Title: NIP7 (60S ribosome subunit biogenesis protein NIP7), Saccharomyces cerevisiae

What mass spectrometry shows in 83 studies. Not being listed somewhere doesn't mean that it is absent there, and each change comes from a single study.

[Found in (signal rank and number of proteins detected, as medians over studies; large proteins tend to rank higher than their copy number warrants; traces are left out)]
- cultured cells  rank 980 of 3200 (72 studies, middle half 780 to 1200)
- meiotic cells  rank 1700 of 2600 (1 study)

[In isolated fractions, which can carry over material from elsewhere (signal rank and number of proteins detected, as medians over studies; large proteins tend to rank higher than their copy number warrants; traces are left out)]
- cultured cells, pellet fraction (high molecular weight complexes)  rank 160 of 830 (1 study)
- cultured cells, 78,000 g pellet  rank 300 of 2800 (1 study)
- cultured cells, soluble fraction  rank 300 of 1800 (1 study)
- cultured cells, size-exclusion fraction 5 (high molecular weight)  rank 180 of 610 (1 study)
- cultured cells, crude membranes  rank 420 of 3500 (1 study)
- cultured cells, 24,000 g pellet  rank 510 of 3400 (1 study)
- cultured cells, nucleus  rank 620 of 3400 (2 studies, 610 to 630)
- cultured cells, 12,000 g pellet  rank 760 of 3600 (1 study)
- cultured cells, ribosomes  rank 560 of 1900 (1 study)
- cultured cells, insoluble fraction  rank 730 of 2800 (1 study)
- cultured cells, mitochondria  rank 870 of 3500 (2 studies, 520 to 1200)
- cultured cells, 6,000 g pellet  rank 930 of 4000 (1 study)
- cultured cells, chromatin  rank 1100 of 4000 (1 study)
- cultured cells, 1,000 g pellet  rank 1100 of 3900 (1 study)

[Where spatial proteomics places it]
- nucleus  yeast cells

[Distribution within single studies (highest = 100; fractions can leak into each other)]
- fractions of cultured cells: ER membranes, Rtn1 immunoisolation 100, crude membranes 88, whole 46, carbonate-washed membranes 19
- fractions of cultured cells: 78,000 g pellet 100, 24,000 g pellet 59, 6,000 g pellet 41, 12,000 g pellet 41, down to cytosol 31

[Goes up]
- 2 h recovery vs YPE growth, wild type, in Saccharomyces cerevisiae cells: 2× (n=3)

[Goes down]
- tunicamycin (4 h) vs untreated, in wild-type Saccharomyces cerevisiae cells grown in SCD medium: 2.1× (n=4)
- tunicamycin (4 h) vs untreated, in rpn4 deletion cells, in wild-type Saccharomyces cerevisiae cells grown in SCD medium: 1.7× (n=4)
- 46 °C for 30 min vs 25 °C, in soluble fraction of Saccharomyces cerevisiae cultures: quantified only in 25 °C (n=3)
- 37 °C for 60 min vs 25 °C, Hsf1-depleted Msn2/4-deleted cells, in Saccharomyces cerevisiae cells: 1.5× (n=3)
- 42 °C for 60 min vs 25 °C, Hsf1-depleted Msn2/4-deleted cells, in Saccharomyces cerevisiae cells: 2× (n=3)
- Hsf1 depletion with Msn2/Msn4 deletion vs wild type, at 42 °C for 60 min, in Saccharomyces cerevisiae cells: 2.1× (n=3)
- 2 ug/ml tunicamycin (3 h) vs untreated, in whole-cell homogenate of Saccharomyces cerevisiae (strain SSY122) cells grown in SCD medium: 1.6× (n=3)
- ethanol vs glucose as carbon source, wild type, in Saccharomyces cerevisiae cells: 1.7× (n=4)

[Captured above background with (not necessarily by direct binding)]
- Lsm1-TAP pull-down vs total extract, in TAP-tag purifications from Saccharomyces cerevisiae cells vs total protein extract of Saccharomyces cerevisiae cells: 24× (n=3)
- Pat1-TAP pull-down vs total extract, in TAP-tag purifications from Saccharomyces cerevisiae cells vs total protein extract of Saccharomyces cerevisiae cells: 16× (n=3)
- eIF2A-TAP pull-down vs total lysate input, in Saccharomyces cerevisiae eIF2A-TAP strain with catalytic-dead Xrn1 (D206A), grown in YPGlu medium: 3× (n=6)